**prp-17 WD_REPEATS_REGION domain-containing protein, Caenorhabditis elegans**

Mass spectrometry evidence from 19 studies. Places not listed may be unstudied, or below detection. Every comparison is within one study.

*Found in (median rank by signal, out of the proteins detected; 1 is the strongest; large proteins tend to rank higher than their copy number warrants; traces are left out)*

  whole animal — rank 1300 of 5000 (3 studies, 1200 to 1600)
  embryo — rank 900 of 1900 (1 study)
  gonad — rank 1100 of 2500 (1 study)
  young adult — rank 1700 of 5200 (2 studies, 850 to 2600)
  whole body — rank 1800 of 5100 (2 studies, 820 to 2700)
  whole organism — rank 2200 of 4100 (6 studies, 1500 to 3100)
  larva — rank 2200 of 3300 (1 study)

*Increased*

  added Hsp16.2 vs no added chaperone, in insoluble fraction of lysate from non-synchronized hsp-17 deletion Caenorhabditis elegans heated at 37 °C: 2.9-fold (n=4)

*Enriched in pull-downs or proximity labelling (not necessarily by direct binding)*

  GFP-CMTR-1 pull-down vs control beads, in anti-GFP nanobody pull-downs from embryo extracts of C. elegans expressing GFP-3xFLAG-CMTR-1: 20-fold (n=4)
  DAF-16::TurboID pull-down vs control line pull-down, wild-type background, in streptavidin pull-downs of biotinylated proteins from whole Caenorhabditis elegans animals: 25-fold (n=3)
  UV-crosslinked vs non-crosslinked oligo(dT) capture, vhl-1(ok161) mutant, in oligo(dT) pull-downs from young adult vhl-1(ok161) mutant Caenorhabditis elegans worms: 13-fold (n=2)

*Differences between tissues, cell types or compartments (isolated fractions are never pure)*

  gonad vs intestine, tissue pooled from five worms, in Caenorhabditis elegans: 12-fold higher (n=4)